Tyrosine-protein kinase FRK (Frk) in Mus musculus

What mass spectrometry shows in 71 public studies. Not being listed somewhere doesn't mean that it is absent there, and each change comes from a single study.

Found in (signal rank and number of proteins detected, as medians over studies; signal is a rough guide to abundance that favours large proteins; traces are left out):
- mesangial cells: #1300 of 3500 (1 study)
- colon epithelium (Mus musculus with Citrobacter rodentium): #1900 of 6300 (1 study)
- spleen: #2200 of 8300 (3 studies, 1300 to 2200)
- hepatoma cells: #2400 of 8600 (1 study)
- small intestine epithelium: #1900 of 4900 (1 study)
- Hepa 1-6 cells: #2100 of 6100 (2 studies, 1100 to 3100)
- colon epithelial cells: #2300 of 5800 (4 studies, 1700 to 3000)
- gastric epithelial cells: #2000 of 4400 (1 study)
- gonadal white adipocytes: #2700 of 7600 (1 study)
- pancreatic cancer cells: #2600 of 7100 (1 study)
- podocytes: #2700 of 7400 (1 study)
- Paneth cells (Mus musculus with Salmonella enterica): #2200 of 4600 (1 study)
- Paneth cells: #2300 of 4600 (1 study)
- subcutaneous adipose tissue: #3200 of 8700 (1 study)
- colon: #3100 of 8200 (4 studies, 2300 to 5800)
- intestinal organoids: #2500 of 5300 (2 studies, 2200 to 2900)
- C2C12 cells: #3000 of 7200 (1 study)
- MIN6 cells: #3300 of 8300 (1 study)
- stomach: #3300 of 7700 (3 studies, 2900 to 4300)
- jejunum: #3400 of 7600 (2 studies, 2700 to 4000)
- visceral adipose tissue: #3600 of 8700 (1 study)
- glomerulus: #3100 of 6200 (2 studies, 1800 to 4300)
- intestinal epithelial cells: #3400 of 7300 (1 study)
- tenocytes: #3300 of 6200 (1 study)
- striatum: #3700 of 7800 (1 study)
- glomeruli: #4100 of 9700 (1 study)
- pancreas: #3700 of 7400 (2 studies, 3200 to 4100)
- embryonic fibroblasts: #4000 of 8600 (2 studies, 2200 to 5800)
- pancreatic cancer organoids: #3100 of 5100 (1 study)
- sperm: #2800 of 4200 (1 study)
- small intestine: #3700 of 6900 (1 study)
- pancreatic islets: #4200 of 8500 (2 studies, 4200 to 4300)
- liver: #3800 of 6600 (9 studies, middle half 3500 to 4100)
- kidney glomerulus: #4400 of 8800 (1 study)
- AML12 cells: #3600 of 5800 (2 studies, 2800 to 4300)
- kidney: #4000 of 7000 (6 studies, 2700 to 5200)
- intestine: #4200 of 7800 (2 studies, 3200 to 5300)
- LM3 cells: #3800 of 5800 (1 study)
- ileum: #4000 of 6100 (1 study)
- kidney tubules: #4300 of 6600 (1 study)
- proximal colon: #4100 of 5900 (1 study)
- somites: #5000 of 7500 (1 study)
- posterior presomitic mesoderm: #5400 of 7800 (1 study)

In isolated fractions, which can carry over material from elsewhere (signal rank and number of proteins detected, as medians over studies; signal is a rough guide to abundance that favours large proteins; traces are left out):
- B16-F10 cells, extracellular vesicles: #170 of 1300 (1 study)

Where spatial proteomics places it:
- plasma membrane (UniProt gives cytoplasm and nucleus): liver

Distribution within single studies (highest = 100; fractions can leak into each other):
- mesangial cells 100
- fractions of 4T1 cells: large extracellular vesicles 100, 2800 g pellet 96, small extracellular vesicles 78, motile vesicles 20, down to blebbisomes 20

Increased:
- CRM12 C. rodentium-attached cells (6 dpi) vs uninfected, in EpCAM+ colonic epithelial cells sorted from distal colon of C57BL/6 mice: 1.4-fold (n=3)
- differentiated enterocyte-like state (Wnt inhibition with IWP-2) vs crypt-like state (Wnt stimulation with CHIR99021), in mini-gut organoids grown from mouse Lgr5+ intestinal stem cells in Matrigel: 2.5-fold (n=3)
- differentiated (Wnt inhibition, IWP-2) vs crypt-like (Wnt stimulation, CHIR99021), in mini-gut organoids grown in Matrigel from mouse Lgr5+ intestinal stem cells: 2.5-fold (n=3)
- sepsis-associated acute kidney injury vs sepsis without kidney injury, both 24 h after LPS, in kidney of adult male C57BL/6 mice: 1.7-fold (n=6)
- hepatocyte-specific Atg7 knockout vs control, in cytoplasmic fraction of livers from 3-month-old C57BL/6 mice: 8.9-fold
- high-fat diet vs normal chow diet, in liver of mice: 2.2-fold (n=8)
- tirapazamine-resistant subline (kept in 5 µM tirapazamine) vs parental line, in mouse MH22a hepatoma cells: 1.3-fold (n=3)
- beta-cell Vps41 knockout vs floxed control, in pancreatic islets of female mice: 1.9-fold (n=3)
- dietary restriction vs ad libitum feeding, in small intestinal crypts of young mice: 1.6-fold (n=4)
- 4 weeks vs 1 week of age, in spleen of C57BL/6J mice: 2.3-fold (n=10)

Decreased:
- 4 weeks vs 1 week of age, in brain of C57BL/6J mice: 3.5-fold (n=9)
- Ube2d3 knockdown vs control shRNA, both after 3 h telomere uncapping at 37 °C, in TRF2ts Trf2-/-;p53-/- mouse embryonic fibroblasts: 2.1-fold (n=3)
- Foxn1 overexpression vs GFP control, both in normoxia, in cultured mouse keratinocytes co-cultured with dermal fibroblasts: 2.5-fold
- Foxn1 overexpression vs GFP control, both in hypoxia, in cultured mouse keratinocytes co-cultured with dermal fibroblasts: 2.2-fold
- corneal abrasion (18 h) vs basal, in Pax6+/- mutant mice, in tears of adult female mice: 1.6-fold (n=5)

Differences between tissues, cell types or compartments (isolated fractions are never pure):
- MoVes vs small EVs, in extracellular vesicles from mouse 4T1 breast cancer cells: 3.3-fold lower (n=3)
- MoVes vs large EVs, in extracellular vesicles from mouse 4T1 breast cancer cells: 5.6-fold lower (n=3)
- dorsal spinal cord vs dorsal root ganglia, in Mus musculus: quantified only in DRG (n=6)

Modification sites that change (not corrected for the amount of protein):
- Y106 phosphotyrosine (Q922K9): Fgfr2 lacking exon 18 vs full-length Fgfr2, in mouse NMuMG mammary epithelial cells stably expressing the indicated construct: quantified only in Fgfr2-FL (n=3)
- Y199 phosphotyrosine (Q922K9): Fgfr2 lacking exon 18 vs full-length Fgfr2, in mouse NMuMG mammary epithelial cells stably expressing the indicated construct: 3.2-fold lower (n=3)